**Transmembrane emp24 domain-containing protein p24delta4 (CYB) in Arabidopsis thaliana**

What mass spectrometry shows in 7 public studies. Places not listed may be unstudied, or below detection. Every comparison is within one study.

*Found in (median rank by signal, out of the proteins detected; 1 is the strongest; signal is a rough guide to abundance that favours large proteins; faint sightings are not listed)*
seed; no. 1700 of 7800 (1 study)
root; no. 2100 of 6100 (2 studies, 1900 to 2300)
mature pollen; no. 1700 of 3700 (1 study)
whole plant; no. 5500 of 10000 (1 study)

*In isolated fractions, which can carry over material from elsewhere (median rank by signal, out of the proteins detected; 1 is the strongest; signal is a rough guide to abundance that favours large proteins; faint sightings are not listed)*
seed, monosomes; no. 660 of 6300 (1 study)
seed, polysomes; no. 1600 of 6400 (1 study)

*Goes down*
imbibed (48 h) vs after-ripened seeds, monosomal fraction, in seeds of Arabidopsis thaliana accession Cvi-0: 3.3× (n=3)

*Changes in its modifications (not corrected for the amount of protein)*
K175 ubiquitination (K-ε-GG) (Q9FVU0): dexamethasone (10 µM, 6 h, VND7 induction) vs mock, in VND7-VP16-GR line, in 10-day-old Arabidopsis thaliana seedlings: 2.9× higher (n=4)